Title: fbpC (Fe(3+) ions import ATP-binding protein FbpC) in Streptomyces coelicolor

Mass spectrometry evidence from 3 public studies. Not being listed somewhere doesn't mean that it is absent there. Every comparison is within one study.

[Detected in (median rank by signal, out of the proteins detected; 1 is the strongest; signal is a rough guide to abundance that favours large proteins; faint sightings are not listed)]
* cultured cells: rank 1300 of 1800 (2 studies, 1200 to 1300)

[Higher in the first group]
* Streptomyces coelicolor colonies grown on SFM agar | strain 2H1I vs wild type | 1.5-fold (n=3)
* Streptomyces coelicolor colonies grown on SFM agar | strain 8H1B vs wild type | 1.6-fold (n=3)
* Streptomyces coelicolor colonies grown on SFM agar | strain 9H1A vs wild type | 2.1-fold (n=3)